== Hmgb1 High mobility group protein B1, Mus musculus (entries 1 to 297 of 595) ==

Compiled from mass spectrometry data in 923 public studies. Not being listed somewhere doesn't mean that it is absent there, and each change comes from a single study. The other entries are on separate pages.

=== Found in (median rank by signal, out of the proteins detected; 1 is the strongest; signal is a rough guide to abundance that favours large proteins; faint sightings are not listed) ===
small cell lung cancer cells: #5 of 5700 (1 study)
pre-B cells: #12 of 3000 (2 studies, 6 to 18)
lung adenocarcinoma cells: #17 of 5500 (1 study)
B cells: #18 of 6000 (3 studies, 17 to 200)
spermatocytes: #23 of 7000 (1 study)
splenic marginal zone B cells: #20 of 4900 (1 study)
marginal zone B cells: #20 of 4900 (1 study)
thymus: #29 of 7800 (3 studies, 27 to 330)
peritoneal macrophages: #29 of 6800 (1 study)
bone marrow inflammatory monocytes: #31 of 6700 (1 study)
bone marrow pro/pre-B cells: #26 of 4200 (1 study)
pancreatic cancer organoids: #30 of 5100 (1 study)
CD4+ T cells: #35 of 6100 (9 studies, middle half 25 to 68)
pancreatic cancer cells: #38 of 7100 (1 study)
spleen T cells: #27 of 3300 (1 study)
natural killer cells: #33 of 4600 (1 study)
spleen B cells: #38 of 5900 (2 studies, 30 to 45)
LSK hematopoietic stem and progenitor cells: #20 of 1500 (1 study)
embryonic cerebral cortex: #42 of 6200 (2 studies, 21 to 64)
cultured microglia: #47 of 7000 (1 study)
muscle stem cells: #46 of 5900 (2 studies, 28 to 64)
forearm bone: #49 of 6400 (1 study)
lineage-negative bone marrow cells: #39 of 4000 (1 study)
microglia: #48 of 5600 (10 studies, middle half 26 to 91)
bone marrow stromal cells: #18 of 800 (1 study)
GT1-7 cells: #39 of 3700 (1 study)
hepatoma cells: #61 of 8600 (1 study)
forebrain excitatory neurons: #45 of 4700 (1 study)
naive CD8+ T cells: #46 of 4700 (2 studies, 29 to 62)
liver-recruited macrophages: #45 of 4600 (1 study)
spinal cord macrophages: #61 of 8400 (1 study)
blood myeloid cells: #52 of 6000 (1 study)
naive CD4+ T cells: #32 of 2300 (2 studies, 24 to 41)
glomerular endothelial cells: #44 of 4000 (1 study)
hematopoietic progenitor cells: #57 of 6600 (1 study)
pelvis: #57 of 6100 (1 study)
bone marrow monocytes: #47 of 4100 (1 study)
splenic CD4+ T cells: #31 of 1700 (1 study)
posterior presomitic mesoderm: #67 of 7400 (1 study)
blood progenitor cells: #71 of 8300 (1 study)
blood basophils: #48 of 3700 (1 study)
splenic red pulp macrophages: #64 of 6400 (1 study)
CGR8 cells: #62 of 6000 (1 study)
induced regulatory T cells: #51 of 3800 (1 study)
preMegE bone marrow progenitors: #54 of 4200 (1 study)
spleen: #70 of 6300 (12 studies, middle half 45 to 98)
mast cells: #72 of 6600 (1 study)
liver endothelial cells: #57 of 4100 (1 study)
dentate gyrus granule cell layer: #57 of 3700 (1 study)
lung tumor-derived cells: #40 of 1800 (1 study)
neural stem cells: #58 of 3600 (4 studies, 36 to 78)
intestinal epithelial cells: #85 of 7300 (1 study)
cancer-associated fibroblasts: #74 of 5500 (1 study)
anterior presomitic mesoderm: #87 of 7500 (1 study)
pancreatic epithelial cells: #74 of 5400 (1 study)
EpH4 cells: #43 of 1800 (1 study)
T cells: #73 of 5100 (4 studies, 45 to 120)
spermatogonia: #81 of 5900 (2 studies, 42 to 120)
neural retina: #86 of 6200 (2 studies, 50 to 120)
cortical cultures (Mus musculus with Human alphaherpesvirus 1): #70 of 4100 (1 study)
cardiac endothelial cells: #51 of 2100 (1 study)
orthotopic ovarian tumor: #34 of 930 (1 study)
alveolar type 2 cells: #69 of 3700 (1 study)
mesangial cells: #68 of 3500 (1 study)
Hepa 1-6 cells: #100 of 7800 (1 study)
head: #89 of 5800 (1 study)
spinal cord stem cell cultures: #84 of 4900 (1 study)
kidney (Mus musculus with Mouse kidney parvovirus): #55 of 2100 (1 study)
inhibitory forebrain neurons: #74 of 3800 (1 study)
small intestine: #88 of 5200 (3 studies, 86 to 390)
E0771 cells: #96 of 6000 (1 study)
glomeruli: #120 of 9700 (1 study)
LM3 cells: #96 of 5800 (1 study)
somites: #110 of 7500 (1 study)
dorsal root ganglion macrophages: #55 of 1900 (1 study)
large intestine: #110 of 7300 (1 study)
CLU177 cells: #86 of 4100 (1 study)
calvaria: #91 of 4600 (1 study)
retina: #75 of 3100 (15 studies, middle half 42 to 160)
neuroblastoma tumor: #130 of 8200 (2 studies, 110 to 140)
cortical cultures: #73 of 2700 (2 studies)
cortical neurons (Mus musculus with West Nile virus): #99 of 4800 (1 study)
peritoneal exudate cells: #98 of 4700 (1 study)
C2C12 cells: #120 of 7200 (1 study)
MEF cells: #110 of 5100 (1 study)
activated B cells: #130 of 7800 (2 studies, 120 to 150)
AML cells: #110 of 5600 (1 study)
hematopoietic stem cells: #59 of 1500 (3 studies, 22 to 410)
kidney medullary cells: #98 of 4200 (1 study)
lung tumor: #110 of 5000 (2 studies, 87 to 130)
leukemia stem cells: #120 of 6100 (2 studies, 78 to 160)
Hoxb8-FL cells: #78 of 2600 (1 study)
pancreatic islets: #120 of 5500 (7 studies, 72 to 210)
CD8+ T cells: #130 of 6500 (15 studies, middle half 60 to 180)
cortical thymic epithelial cells: #88 of 2900 (1 study)
Pfa1 embryonic fibroblasts: #71 of 1900 (1 study)
Hoxb8 progenitor cells: #110 of 4800 (1 study)
sublingual gland: #100 of 3900 (1 study)
γδT17 cells: #130 of 6100 (1 study)
intestine: #130 of 6000 (4 studies, 91 to 1100)
RAW264.7 cells (Mus musculus with Streptococcus suis): #90 of 2800 (1 study)
BV-2 cells: #130 of 6000 (5 studies, 52 to 300)
lung neutrophils: #110 of 4000 (2 studies, 96 to 120)
intestinal organoids: #120 of 4600 (3 studies, 85 to 780)
brain endothelial cells: #96 of 3100 (7 studies, 21 to 210)
rod photoreceptors: #57 of 1100 (1 study)
skin fibroblasts: #130 of 5400 (1 study)
cecum: #120 of 4200 (1 study)
MPC3 cells: #92 of 2500 (1 study)
preCFU-E bone marrow progenitors: #120 of 4400 (1 study)
activated T cells: #88 of 2300 (1 study)
B16-F10 cells: #160 of 7400 (1 study)
AML12 cells: #120 of 4100 (3 studies, 110 to 320)
cortical projection neurons: #73 of 1400 (1 study)
lung: #140 of 5000 (21 studies, middle half 77 to 260)
cytotoxic T cells: #160 of 6600 (5 studies, 86 to 210)
bone marrow-derived dendritic cells (Mus musculus with Murine coronavirus): #99 of 2600 (1 study)
Paneth cells: #130 of 4600 (1 study)
MutuDC cells: #160 of 6400 (1 study)
Paneth cells (Mus musculus with Salmonella enterica): #130 of 4600 (1 study)
mIMCD-3 cells: #140 of 5100 (2 studies, 57 to 230)
CT26 cells: #93 of 2100 (1 study)
bone marrow: #100 of 2600 (5 studies, 58 to 220)
stomach: #180 of 7700 (3 studies, 180 to 320)
muscle satellite cells: #110 of 2700 (1 study)
lung endothelial cells: #62 of 900 (1 study)
neocortex: #150 of 5100 (1 study)
neural progenitor cells: #110 of 2400 (3 studies, 22 to 410)
embryo head: #190 of 7400 (1 study)
BMA3.1A7 cells: #160 of 5500 (1 study)
distal colon: #170 of 6000 (1 study)
primary myoblasts: #160 of 5000 (2 studies, 34 to 280)
podocytes: #170 of 5500 (2 studies, 110 to 220)
lung fibroblasts: #190 of 7100 (1 study)
pluripotent stem cells: #190 of 7000 (1 study)
reprogrammed hepatocytes: #140 of 3800 (1 study)
immortalized bone marrow-derived macrophages: #150 of 4300 (4 studies, 27 to 200)
IMG microglial cells: #210 of 7700 (2 studies, 150 to 260)
tenocytes: #190 of 6200 (1 study)
colon crypt stem cells: #96 of 1600 (1 study)
NIH-3T3 cells: #150 of 4100 (10 studies, middle half 66 to 180)
cerebellum: #150 of 3500 (12 studies, middle half 130 to 200)
renal proximal tubule cells: #110 of 2000 (1 study)
mammary tumor cells: #130 of 2800 (2 studies, 120 to 140)
cone photoreceptors: #85 of 1100 (1 study)
seminal vesicle: #61 of 560 (1 study)
lymph node T cells: #220 of 7000 (1 study)
prostate: #140 of 3100 (2 studies, 85 to 200)
paw skin: #220 of 6900 (2 studies, 120 to 320)
T-cell blasts: #170 of 4100 (1 study)
bone marrow neutrophils: #170 of 4000 (3 studies, 100 to 220)
Ba/F3 cells: #190 of 4900 (3 studies, 130 to 240)
skeletal muscle endothelial cells: #76 of 810 (1 study)
Y1 cells: #160 of 3400 (1 study)
MIN6 cells: #200 of 5600 (2 studies)
bone marrow-derived dendritic cells: #140 of 2900 (2 studies, 140 to 150)
embryonic fibroblasts: #190 of 4800 (26 studies, middle half 95 to 280)
Neuro-2a cells: #190 of 5200 (4 studies, 57 to 350)
peripheral nerve: #150 of 2900 (1 study)
Hoxb8-derived neutrophils: #170 of 3900 (1 study)
osteoclasts: #160 of 3400 (1 study)
ileum: #110 of 1600 (3 studies, 50 to 140)
forepaw: #170 of 3500 (1 study)
forebrain: #200 of 4700 (2 studies, 110 to 290)
preosteoclasts: #220 of 5600 (1 study)
proximal colon: #230 of 5900 (1 study)
RIL-175 cells: #130 of 1900 (1 study)
iKras PDAC cells: #210 of 5100 (1 study)
cortical neurons: #210 of 4900 (9 studies, middle half 120 to 420)
lens: #170 of 3100 (2 studies, 140 to 190)
fetal liver HSPCs: #190 of 3800 (1 study)
NCU10K cells: #180 of 3600 (1 study)
trachea: #110 of 1300 (1 study)
round spermatids: #240 of 6100 (2 studies, 160 to 320)
gastruloids: #220 of 5000 (1 study)
Th17 cells: #210 of 4600 (2 studies, 190 to 240)
heart endothelial cells: #92 of 820 (1 study)
subcutaneous white adipose tissue: #250 of 6100 (3 studies, 230 to 740)
colon: #190 of 3400 (11 studies, middle half 160 to 240)
intestinal crypts: #210 of 4100 (1 study)
kidney glomerulus: #310 of 8800 (1 study)
embryonic stem cells: #230 of 4900 (26 studies, middle half 180 to 350)
gonadal adipose tissue: #270 of 6400 (1 study)
cortical GFP-negative cells: #220 of 3900 (2 studies, 54 to 380)
colonic mucus: #140 of 1500 (1 study)
J774A.1 cells: #270 of 5900 (1 study)
MC3T3 cells: #78 of 480 (1 study)
tail tendon: #170 of 2300 (1 study)
dorsal root ganglion: #320 of 7900 (3 studies, 200 to 1000)
cardiac outflow tract: #290 of 6200 (1 study)
monocytic MDSCs: #160 of 1900 (1 study)
epididymal white adipose tissue: #260 of 4800 (5 studies, 150 to 2600)
liver sinusoidal endothelial cells: #310 of 6500 (1 study)
muscle-tendon junction: #220 of 3400 (1 study)
blastocyst: #250 of 4200 (5 studies, 170 to 750)
brainstem: #280 of 5000 (2 studies, 140 to 410)
primary neurons: #280 of 5000 (2 studies, 270 to 290)
hippocampal graft (Homo sapiens with Mus musculus): #350 of 7600 (1 study)
RAW264.7 cells: #250 of 3800 (6 studies, 140 to 580)
alveolar macrophages: #260 of 4000 (1 study)
hippocampal CA pyramidal cell layer: #250 of 3800 (1 study)
glomerulus: #260 of 4100 (4 studies, 50 to 1100)
NSC-34 cells: #330 of 6300 (1 study)
kidney abscess (Mus musculus with Staphylococcus aureus): #190 of 2100 (1 study)
back skin: #260 of 3600 (1 study)
bEnd.3 cells: #320 of 5300 (2 studies, 300 to 330)
ileum (Mus musculus with Schistosoma mansoni): #140 of 1100 (1 study)
ovary: #380 of 6900 (2 studies, 120 to 640)
gonadal white adipocytes: #400 of 7600 (1 study)
skin: #240 of 2600 (4 studies, 150 to 740)
colon absorptive progenitor cells: #190 of 1600 (1 study)
fibroblasts: #370 of 6400 (2 studies, 250 to 490)
spinal cord neural stem cells: #340 of 5400 (1 study)
myeloid-derived suppressor cells: #86 of 340 (1 study)
ML-1 cells: #390 of 7000 (1 study)
colon epithelial cells: #330 of 4700 (5 studies, 170 to 580)
submandibular gland: #300 of 3900 (1 study)
peritoneal mast cells: #340 of 4700 (1 study)
pancreas: #410 of 7000 (3 studies, 350 to 410)
colon tuft cells: #150 of 830 (1 study)
kidney: #350 of 4600 (27 studies, middle half 270 to 540)
jejunum: #350 of 4500 (4 studies, 67 to 2100)
thoracic aorta: #350 of 4400 (2 studies, 220 to 480)
visceral adipose tissue: #420 of 6300 (2 studies, 310 to 540)
Hoxb8-derived macrophages: #350 of 4300 (1 study)
femur: #330 of 3700 (2 studies, 46 to 610)
subcutaneous adipose tissue: #430 of 6200 (2 studies, 330 to 520)
abscess interface (Mus musculus with Staphylococcus aureus): #250 of 2200 (1 study)
immortalized macrophages: #320 of 3400 (2 studies, 310 to 320)
pulmonary artery smooth muscle cells: #260 of 2200 (1 study)
olfactory bulb: #330 of 3600 (3 studies, 300 to 510)
LLC cells: #410 of 5500 (1 study)
flexor digitorum brevis muscle: #230 of 1700 (1 study)
Pfa1 cells: #360 of 4100 (1 study)
B16 cells: #420 of 5600 (1 study)
colon enterocytes: #220 of 1500 (1 study)
C2C12 myoblasts: #240 of 1700 (1 study)
sciatic nerve: #440 of 5500 (6 studies, 140 to 570)
aorta: #310 of 2800 (6 studies, 120 to 580)
macrophages: #440 of 5500 (2 studies, 140 to 740)
brown adipose tissue: #400 of 4300 (11 studies, middle half 340 to 500)
heart left ventricle: #360 of 3500 (6 studies, 93 to 850)
activated splenocytes: #440 of 5000 (1 study)
astrocytes: #520 of 6800 (2 studies, 310 to 720)
cortico-hippocampal neurons: #390 of 3800 (1 study)
heart: #380 of 3500 (34 studies, middle half 300 to 550)
bone marrow-derived macrophages: #420 of 4300 (12 studies, middle half 300 to 560)
superior mesenteric artery: #320 of 2400 (1 study)
small mesenteric artery: #220 of 1100 (1 study)
TtT/GF cells: #300 of 2000 (1 study)
adipose tissue: #540 of 6500 (1 study)
cerebral cortex: #450 of 4400 (16 studies, middle half 320 to 700)
bone marrow-derived macrophages (Mus musculus with Mycobacterium avium): #310 of 2100 (1 study)
morula: #450 of 4300 (2 studies, 320 to 580)
tendon: #370 of 3000 (2 studies, 250 to 500)
retinal progenitor cells: #480 of 4700 (1 study)
tibialis anterior muscle: #320 of 1900 (4 studies, 250 to 720)
colon secretory progenitor cells: #240 of 1100 (1 study)
small intestine epithelium: #470 of 4200 (2 studies, 180 to 750)
middle cerebral artery: #240 of 1100 (1 study)
soleus muscle: #430 of 3500 (6 studies, 200 to 740)
N9 microglia: #600 of 6300 (1 study)
liver: #510 of 4500 (96 studies, middle half 380 to 750)
kidney cortex: #320 of 1700 (2 studies, 300 to 340)
brain: #530 of 4700 (44 studies, middle half 420 to 700)
left atrium: #570 of 5300 (2 studies, 350 to 780)
colon (Mus musculus with Citrobacter rodentium): #540 of 4700 (1 study)
quadriceps muscle: #440 of 3100 (3 studies, 350 to 560)
spinal cord: #470 of 3300 (5 studies, 170 to 1000)
intestinal dendritic cells: #200 of 580 (1 study)
C2C12 myotubes: #520 of 3800 (3 studies, 290 to 530)
bronchoalveolar lavage fluid: #270 of 1100 (3 studies, 200 to 330)
hippocampus: #550 of 4100 (47 studies, middle half 410 to 830)
striatum: #590 of 4700 (11 studies, middle half 370 to 1000)
synovial fluid: #390 of 2000 (1 study)
hepatocellular carcinoma tumor: #290 of 1100 (1 study)
gastrocnemius muscle: #490 of 3100 (6 studies, 230 to 1200)
aortic arch: #390 of 1900 (2 studies)
testis: #680 of 5900 (7 studies, 89 to 1100)
right atrium: #660 of 5500 (2 studies, 340 to 980)
pericytes: #630 of 5000 (1 study)
motor cortex: #410 of 2100 (1 study)
embryo: #660 of 5400 (2 studies, 140 to 1200)
embryonic heart ventricle: #200 of 500 (1 study)
PMJ2-R cells: #170 of 370 (1 study)
primary hepatocytes: #640 of 4900 (2 studies, 350 to 930)
hippocampal neurons: #780 of 7300 (2 studies, 670 to 890)
suprachiasmatic nucleus: #350 of 1500 (1 study)
Renca cells: #280 of 920 (1 study)
muscle: #430 of 2200 (2 studies, 320 to 530)
ear dermis: #410 of 2000 (1 study)
8-cell embryo: #570 of 3900 (2 studies, 400 to 750)
corpus callosum: #660 of 5100 (2 studies, 250 to 1100)
cortex: #470 of 2500 (5 studies, 100 to 640)
cornea (Mus musculus with Homo sapiens): #270 of 830 (1 study)
frontal cortex: #640 of 4200 (3 studies, 500 to 710)
kidney tubules: #770 of 6100 (2 studies, 640 to 900)